## BP0634 – Probable acyl-CoA dehydrogenase, Bordetella pertussis [Q7VS22]

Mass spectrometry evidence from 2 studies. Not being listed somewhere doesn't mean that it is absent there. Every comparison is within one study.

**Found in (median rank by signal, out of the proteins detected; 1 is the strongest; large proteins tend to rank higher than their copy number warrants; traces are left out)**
  cultured cells [no. 360 of 1700 (2 studies, 320 to 400)]

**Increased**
  Bordetella pertussis Tohama I cultured in Steiner-Scholte medium | hfq deletion vs wild type, both in iron-depleted medium | 29× (n=4)

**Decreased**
  Bordetella pertussis Tohama I cultured in Steiner-Scholte medium | iron-depleted vs iron-replete medium, wild type | 45× (n=4)